**At4g00750 (Probable methyltransferase PMT15), Arabidopsis thaliana**

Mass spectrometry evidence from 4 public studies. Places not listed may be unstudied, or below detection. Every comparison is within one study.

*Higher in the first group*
seeds of Arabidopsis thaliana accession Cvi-0 vs seeds of Arabidopsis thaliana accession Col-0; Cvi-0 vs Col-0, imbibed seeds, monosomal fraction: 3× (n=3)
shoots of Arabidopsis thaliana seedlings; 48 h phosphate resupply vs continued phosphate starvation: 2.7× (n=4)

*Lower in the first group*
rosettes of Arabidopsis thaliana Col-0 plants grown in 12 h light/12 h dark; 90 min twilight vs 0 min twilight in wild type: 3.1× (n=4)
seeds of Arabidopsis thaliana accession Col-0; imbibed (48 h) vs after-ripened seeds, monosomal fraction: 8.5× (n=3)
seeds of Arabidopsis thaliana accession Cvi-0; imbibed (48 h) vs after-ripened seeds, monosomal fraction: 4.8× (n=3)
Arabidopsis thaliana plants; carbon starvation vs control with carbon, in atg8 nine-gene mutant: 2.9× (n=4)